# Potassium voltage-gated channel subfamily A member 3 (Kcna3), Mus musculus

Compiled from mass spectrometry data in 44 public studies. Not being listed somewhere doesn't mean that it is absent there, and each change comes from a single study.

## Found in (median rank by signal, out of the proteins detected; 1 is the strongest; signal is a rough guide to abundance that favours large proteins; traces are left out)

- hypothalamus; no. 1700 of 6300 (5 studies, 1000 to 3000)
- striatum; no. 3300 of 7800 (3 studies, 770 to 5600)
- brain; no. 3300 of 7400 (13 studies, middle half 2000 to 4800)
- liver-recruited macrophages; no. 2700 of 4600 (1 study)
- hippocampus; no. 3700 of 6700 (5 studies, 2500 to 4200)
- thalamus; no. 4500 of 8800 (1 study)
- cortex; no. 3900 of 6700 (1 study)
- cerebral cortex; no. 3700 of 5600 (2 studies, 3400 to 4000)
- CD8 T cells; no. 4600 of 7400 (2 studies, 4200 to 5000)
- cortical neurons; no. 5600 of 8600 (1 study)
- primary neurons; no. 6000 of 9200 (1 study)

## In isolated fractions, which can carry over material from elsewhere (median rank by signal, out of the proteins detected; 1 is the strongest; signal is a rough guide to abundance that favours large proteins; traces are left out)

- striatum, synaptosomes; no. 650 of 7800 (1 study)
- M1 myeloid leukemia cells, cell surface; no. 210 of 800 (1 study)

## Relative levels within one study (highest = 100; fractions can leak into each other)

- brain 100
- tectum 100, striatum 72, frontal cortex 63, olfactory bulb 54, down to cerebellum 19

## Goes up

- TLR9 ligand added vs none, in wild-type B cells stimulated with anti-IgM and anti-CD40, in splenic CD23+ B cells from mice, purified and stimulated in vitro: 2-fold (n=4)
- TLR9 ligand added vs none, in Rock1 knockout B cells stimulated with anti-IgM and anti-CD40, in splenic CD23+ B cells from mice, purified and stimulated in vitro: 2-fold (n=4)
- 4 weeks vs 1 week of age, in brain of C57BL/6J mice: 2.2-fold (n=9)
- CD3/CD28 activation for 24 h vs non-stimulated, empty vector, in primary CD4+ T cells from mice transduced with an empty vector: 1.8-fold (n=4)
- CD3/CD28 activation for 48 h vs non-stimulated, empty vector, in primary CD4+ T cells from mice transduced with an empty vector: 2.2-fold (n=4)
- oxaliplatin (50 uM, 48 h) vs vehicle, in cultured dorsal root ganglion explants of adult wild-type mice: 1.9-fold (n=4)
- young plasma sEV injection vs PBS injection, in hippocampus of 21-month-old male C57BL/6J mice: 1.9-fold (n=4)
- IL-1β and IL-23 (psoriatic) vs IL-7 alone (homeostatic), in in vitro-expanded IL-17-producing γδ T cells from mouse lymph nodes: 2-fold (n=12)

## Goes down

- lysolecithin lesion at 7 dpi vs no injection, in corpus callosum of mice: quantified only in 0 dpi control (n=4)

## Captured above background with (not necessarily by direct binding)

- PSD95 turboID vs cytosolic turboID, in streptavidin pull-downs of biotinylated proteins from mouse cortical neurons: 2.6-fold (n=2)
- PSD95 intrabody-TurboID vs control TurboID, AppNL-G-F mice, 6 months, in biotinylated proteins captured from hippocampal CA1 pyramidal neurons of mice: 2.9-fold (n=4)
- anti-α1 IP vs anti-Gria2/3 control IP, in immunoprecipitates from mouse olfactory bulb extract: 2.5-fold (n=4)
- Anxa1-Cre APEX2 pull-down vs Cre-negative control, Lrrk2 G2019S vehicle, in streptavidin pull-downs of APEX2-biotinylated proteins from the striatum of adult mice with Anxa1-Cre-targeted dopamine axons: quantified only in G2019S vehicle (n=3)

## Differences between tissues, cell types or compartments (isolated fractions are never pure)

- cerebellum vs frontal cortex, in Mus musculus: 3.2-fold lower (n=8)

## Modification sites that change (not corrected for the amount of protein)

- S457+S464 phosphorylation (P16390): TrkC D240A;D242A knock-in vs wild type, in cortex of 4-6 week-old mice: 1.4-fold lower (n=4)
- S463+S464 phosphorylation (P16390): TrkC D240A;D242A knock-in vs wild type, in cortex of 4-6 week-old mice: 1.3-fold lower (n=4)